**Lipid changes with Th17 polarization in wild-type mouse CD4+ T cells**

Naive CD4+ T cells from wild-type C57BL/6 mice were activated for three days with anti-CD3 and anti-CD28 either with IL-6 and TGF-β1 to induce Th17 differentiation or without added cytokines (Th0). Lipids were extracted in isopropanol and profiled by C8 reversed-phase positive-mode mass spectrometry.

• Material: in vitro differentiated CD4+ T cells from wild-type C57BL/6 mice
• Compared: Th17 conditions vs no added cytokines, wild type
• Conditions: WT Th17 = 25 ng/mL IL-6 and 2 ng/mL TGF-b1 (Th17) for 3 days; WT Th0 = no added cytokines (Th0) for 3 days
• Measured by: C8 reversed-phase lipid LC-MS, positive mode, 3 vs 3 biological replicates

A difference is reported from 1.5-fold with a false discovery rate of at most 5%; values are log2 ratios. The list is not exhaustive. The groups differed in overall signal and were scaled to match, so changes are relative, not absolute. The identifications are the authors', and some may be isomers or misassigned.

Of 194 compounds compared, 8 were higher and 45 lower in “WT Th17” than in “WT Th0”.

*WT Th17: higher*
compound,log2_ratio,q
PS 32:0,+4.3,1e-05
TG 48:3,+2.2,2e-05
PC P-34:2 or PC O-34:3,+2.1,2e-06
TG 54:7,+1.6,2e-05
TG 46:2,+1.2,5e-05
PE P-34:2 or PE O-34:3,+1.2,2e-05
TG 48:2,+1.1,2e-05
TG 52:6,+1.1,0.005

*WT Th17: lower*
metabolite,log2_ratio,q
MG 20:4,-4.0,2e-06
SM 18:1;O2/24:0,-2.4,2e-06
Cer 18:1;O2/22:0,-2.4,2e-06
Lanosterol,-2.4,1e-05
Cer 18:1;O2/24:0,-2.2,2e-06
DG 34:0,-1.8,5e-06
SM 18:1;O2/22:0,-1.7,2e-06
TG 52:0,-1.6,9e-05
Coenzyme Q10,-1.6,3e-05
PC 36:0,-1.4,3e-05
SM 18:1;O2/20:0,-1.4,3e-05
TG 45:2,-1.4,1e-05
TG 50:0,-1.3,8e-05
SM 18:1;O2/18:0,-1.3,2e-05
CE 18:0,-1.3,5e-05
TG 51:0,-1.1,0.002
LPC 24:0,-1.1,0.001
PC P-36:0 or PC O-36:1,-1.1,9e-05
DG 38:4,-1.0,5e-06
PC 36:1,-1.0,6e-05
SM 18:1;O2/24:1,-1.0,6e-06
PC P-38:3 or PC O-38:4,-1.0,5e-06
DG 36:1,-1.0,2e-05
SM 18:1;O2/22:1,-0.9,0.0006
LPC 20:0,-0.9,0.001
LPE 18:0,-0.9,0.0004
PI 34:1,-0.9,0.0007
PC 34:0,-0.9,8e-05
PC 40:9,-0.9,4e-05
Cer 18:1;O2/16:0,-0.9,2e-05
PC 38:4,-0.8,2e-05
PC 40:6,-0.8,3e-05
PC 34:2;O,-0.8,0.004
LPC P-18:0 or LPC O-18:1,-0.8,0.0009
SM 18:1;O2/16:0,-0.8,1e-05
Coenzyme Q9,-0.7,0.001
PC 34:4,-0.7,6e-05
TG 54:1,-0.7,0.002
DG 32:0,-0.7,6e-05
PE 36:1,-0.7,0.0002
PI 36:4,-0.7,0.0009
LPC 18:0,-0.6,0.005
PC 38:6,-0.6,0.0002
PC 38:3,-0.6,5e-05
PC 36:4,-0.6,0.0001

Sphingomyelins and ceramides with very-long saturated chains (C20 to C24) are consistently lower under Th17 conditions, along with lanosterol, coenzyme Q10 and several saturated diglycerides and triglycerides. PS 32:0 shows the largest rise and MG 20:4 the largest fall. Ankrd55-deficient cells show the same shift on polarization.